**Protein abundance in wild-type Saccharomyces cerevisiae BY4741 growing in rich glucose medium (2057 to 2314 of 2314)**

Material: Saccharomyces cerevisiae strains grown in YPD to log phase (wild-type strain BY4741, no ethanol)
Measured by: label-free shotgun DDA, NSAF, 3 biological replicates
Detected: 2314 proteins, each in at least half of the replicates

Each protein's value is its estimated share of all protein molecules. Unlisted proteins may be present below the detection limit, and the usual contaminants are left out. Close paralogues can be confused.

FET5: 34 ppm
HDA3: 34 ppm
MNN9: 34 ppm, found in 2 of 3
AFG2: 34 ppm
PWP2: 34 ppm
FBP26: 34 ppm, found in 2 of 3
SRB4: 34 ppm
SQS1: 34 ppm
DUG2: 34 ppm
GCD14: 34 ppm, found in 2 of 3
TAF7: 34 ppm
KAP104: 34 ppm
RQC1: 33 ppm
NOC4: 33 ppm, found in 2 of 3
PBY1: 33 ppm
FLC3: 33 ppm
YCK3: 33 ppm, found in 2 of 3
CST26: 33 ppm, found in 2 of 3
BDP1: 33 ppm, found in 2 of 3
CTR9: 33 ppm, found in 2 of 3
ALE1: 33 ppm, found in 2 of 3
SPT8: 33 ppm
CHO2: 33 ppm, found in 2 of 3
MRS6: 33 ppm
MET12: 33 ppm
STU2: 33 ppm
AIM24: 33 ppm, found in 2 of 3
UBX4: 33 ppm, found in 2 of 3
BUD14: 33 ppm
AIM39: 33 ppm, found in 2 of 3
GTS1: 32 ppm, found in 2 of 3
PLB1: 32 ppm
SSF2: 32 ppm, found in 2 of 3
ADP1: 32 ppm
YGR210C: 32 ppm, found in 2 of 3
TPO3: 32 ppm
VHS3: 32 ppm
RNA14: 32 ppm, found in 2 of 3
GEF1: 32 ppm
RIO1: 32 ppm, found in 2 of 3
SFB2: 32 ppm
TAT1: 32 ppm, found in 2 of 3
DBP8: 31 ppm, found in 2 of 3
SLM1: 31 ppm
LAS17: 31 ppm
CSS1: 31 ppm
PPZ1: 31 ppm
SAF1: 31 ppm
ASK10: 31 ppm
COG6: 31 ppm
SIP2: 31 ppm, found in 2 of 3
TFB1: 31 ppm
RMD9: 31 ppm
ARG5,6: 31 ppm
DRN1: 30 ppm, found in 2 of 3
NGL2: 30 ppm, found in 2 of 3
EMP70: 30 ppm, found in 2 of 3
URB1: 30 ppm
IOC3: 30 ppm
PUF3: 30 ppm
TPO4: 30 ppm
SKI3: 30 ppm
YGR237C: 30 ppm
UTP20: 30 ppm
BRE1: 30 ppm, found in 2 of 3
SEC3: 30 ppm
MET17: 30 ppm, found in 2 of 3
FAT1: 30 ppm
MDM20: 29 ppm
AFG1: 29 ppm, found in 2 of 3
EXG2: 29 ppm, found in 2 of 3
YLH47: 29 ppm, found in 2 of 3
MSH2: 29 ppm
PHO87: 29 ppm
FPS1: 29 ppm, found in 2 of 3
MKT1: 29 ppm
UBP15: 28 ppm
CDC39: 28 ppm
FUN30: 28 ppm
SEC61: 28 ppm, found in 2 of 3
OST1: 28 ppm, found in 2 of 3
SCY1: 28 ppm, found in 2 of 3
VPS35: 28 ppm
GTB1: 27 ppm, found in 2 of 3
FCY2: 27 ppm, found in 2 of 3
PRP9: 27 ppm, found in 2 of 3
SIR2: 27 ppm, found in 2 of 3
SAP190: 27 ppm
RSC2: 27 ppm
STV1: 27 ppm
SHE4: 27 ppm
SKY1: 27 ppm, found in 2 of 3
FLC1: 27 ppm
UTP21: 27 ppm
SMY2: 27 ppm
FPK1: 27 ppm
SNU114: 27 ppm
MSN2: 26 ppm, found in 2 of 3
MSH6: 26 ppm
YTA7: 26 ppm
PIK1: 26 ppm
CEX1: 26 ppm
ANP1: 26 ppm, found in 2 of 3
VPS45: 26 ppm, found in 2 of 3
SWH1: 25 ppm
CEF1: 25 ppm, found in 2 of 3
RAT1: 25 ppm
VID27: 25 ppm
GCD1: 25 ppm, found in 2 of 3
MCM4: 25 ppm
SAP155: 25 ppm
FKH2: 25 ppm
TAF5: 25 ppm
BDF1: 24 ppm, found in 2 of 3
ASG1: 24 ppm
DUR1,2: 24 ppm
SRC1: 24 ppm, found in 2 of 3
SCH9: 24 ppm
HSF1: 24 ppm
UME6: 24 ppm
TRZ1: 24 ppm
DBP7: 23 ppm, found in 2 of 3
HSH155: 23 ppm
NUP116: 23 ppm
SSM4: 23 ppm
MCM2: 23 ppm
PUF4: 22 ppm
CCC2: 22 ppm
RET1: 22 ppm, found in 2 of 3
MET13: 22 ppm, found in 2 of 3
SNF5: 22 ppm
RIB2: 22 ppm, found in 2 of 3
MEF1: 22 ppm, found in 2 of 3
BYE1: 22 ppm, found in 2 of 3
NUP133: 22 ppm
BUL2: 22 ppm
BRR2: 22 ppm
BUD4: 21 ppm
SEC1: 21 ppm, found in 2 of 3
BOI2: 21 ppm, found in 2 of 3
BPL1: 21 ppm, found in 2 of 3
YGR266W: 21 ppm, found in 2 of 3
YEL043W: 21 ppm
POL3: 21 ppm
BUL1: 21 ppm, found in 2 of 3
JSN1: 21 ppm
SIT1: 20 ppm, found in 2 of 3
IML2: 20 ppm, found in 2 of 3
ESC8: 20 ppm, found in 2 of 3
NUP100: 20 ppm, found in 2 of 3
BUD6: 20 ppm, found in 2 of 3
RIA1: 20 ppm, found in 2 of 3
MLP2: 20 ppm
BEM3: 20 ppm, found in 2 of 3
KIN2: 20 ppm
HOS3: 19 ppm, found in 2 of 3
TIP20: 19 ppm, found in 2 of 3
NGG1: 19 ppm, found in 2 of 3
MET18: 19 ppm
ALR1: 19 ppm, found in 2 of 3
CHD1: 19 ppm
NUP1: 19 ppm, found in 2 of 3
AMS1: 19 ppm, found in 2 of 3
PXL1: 19 ppm, found in 2 of 3
BEM2: 19 ppm
RTT107: 18 ppm
TRL1: 18 ppm, found in 2 of 3
BLM10: 18 ppm
KIN1: 18 ppm, found in 2 of 3
GIS1: 18 ppm, found in 2 of 3
EPS1: 18 ppm, found in 2 of 3
INO80: 18 ppm
INP52: 18 ppm
KRE5: 18 ppm
AXL2: 18 ppm, found in 2 of 3
MRC1: 18 ppm
BUD3: 18 ppm
IOC2: 18 ppm, found in 2 of 3
RQC2: 18 ppm, found in 2 of 3
KAP122: 18 ppm, found in 2 of 3
NUP145: 18 ppm
PMT4: 18 ppm, found in 2 of 3
AKR1: 18 ppm, found in 2 of 3
ECM21: 18 ppm
GPT2: 18 ppm, found in 2 of 3
NUP84: 18 ppm, found in 2 of 3
ECM32: 18 ppm
SEC15: 18 ppm, found in 2 of 3
NTH2: 17 ppm, found in 2 of 3
FAP1: 17 ppm, found in 2 of 3
AFG3: 17 ppm, found in 2 of 3
SNF2: 17 ppm
MCM5: 17 ppm, found in 2 of 3
POM152: 17 ppm, found in 2 of 3
FYV8: 17 ppm, found in 2 of 3
MDR1: 17 ppm, found in 2 of 3
TRM3: 16 ppm
ATH1: 16 ppm
YJL070C: 16 ppm, found in 2 of 3
RAD54: 16 ppm, found in 2 of 3
SMC1: 16 ppm
MTR10: 16 ppm, found in 2 of 3
SYT1: 16 ppm, found in 2 of 3
RFC1: 16 ppm, found in 2 of 3
MCM7: 16 ppm, found in 2 of 3
TOM1: 15 ppm
MCM6: 15 ppm, found in 2 of 3
SCD5: 15 ppm, found in 2 of 3
MYO1: 15 ppm
VAC14: 15 ppm, found in 2 of 3
MGM1: 15 ppm, found in 2 of 3
BNI1: 15 ppm
RPO41: 15 ppm
GEA2: 15 ppm
PHO90: 15 ppm, found in 2 of 3
TAF2: 15 ppm, found in 2 of 3
VNX1: 15 ppm, found in 2 of 3
NNK1: 14 ppm, found in 2 of 3
MYO3: 14 ppm, found in 2 of 3
VID30: 14 ppm, found in 2 of 3
UBR1: 14 ppm
YMR124W: 14 ppm, found in 2 of 3
RPO31: 14 ppm
PFF1: 13 ppm, found in 2 of 3
KAP114: 13 ppm, found in 2 of 3
NUP188: 13 ppm
PEX6: 13 ppm, found in 2 of 3
PSK1: 13 ppm, found in 2 of 3
NUP120: 13 ppm, found in 2 of 3
DNF1: 13 ppm
PMC1: 13 ppm, found in 2 of 3
VTH1: 13 ppm, found in 2 of 3
MON2: 12 ppm
SED4: 12 ppm, found in 2 of 3
NAB6: 12 ppm, found in 2 of 3
BUD2: 12 ppm, found in 2 of 3
ISW2: 12 ppm, found in 2 of 3
MEC1: 12 ppm
SPP41: 11 ppm, found in 2 of 3
POL1: 11 ppm, found in 2 of 3
NUP170: 11 ppm, found in 2 of 3
URB2: 11 ppm, found in 2 of 3
RAV1: 11 ppm, found in 2 of 3
RKR1: 11 ppm, found in 2 of 3
VPS13: 11 ppm
STT4: 10 ppm
YOR1: 10 ppm, found in 2 of 3
POL2: 10 ppm
CYR1: 9.8 ppm
RSE1: 9.7 ppm, found in 2 of 3
TRM732: 9.1 ppm, found in 2 of 3
SLH1: 8.5 ppm, found in 2 of 3
THO2: 8.5 ppm, found in 2 of 3
NUP192: 7.8 ppm, found in 2 of 3
DOP1: 7.8 ppm, found in 2 of 3
MOT1: 6.9 ppm, found in 2 of 3
TAO3: 5.4 ppm, found in 2 of 3
PRP8: 5.3 ppm, found in 2 of 3